# LOC100279270 (Long-chain-fatty-acid--CoA ligase) in Zea mays

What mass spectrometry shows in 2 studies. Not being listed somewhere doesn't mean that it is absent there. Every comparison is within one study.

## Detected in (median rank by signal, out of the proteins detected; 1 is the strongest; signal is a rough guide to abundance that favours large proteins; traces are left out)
* leaf	rank 290 of 1500 (1 study)

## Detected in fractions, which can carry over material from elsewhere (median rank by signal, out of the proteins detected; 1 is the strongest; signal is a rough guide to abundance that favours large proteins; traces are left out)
* leaf, depleted of abundant proteins	rank 620 of 2100 (1 study)

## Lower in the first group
* PEG osmotic stress vs control in tolerant line, in leaves of popcorn maize seedlings of the osmotic-tolerant inbred line 1824-2: 4.1× (n=3)
* PEG osmotic stress vs control in sensitive line, in leaves of popcorn maize seedlings of the osmotic-sensitive inbred line 1877-3: 3.9× (n=3)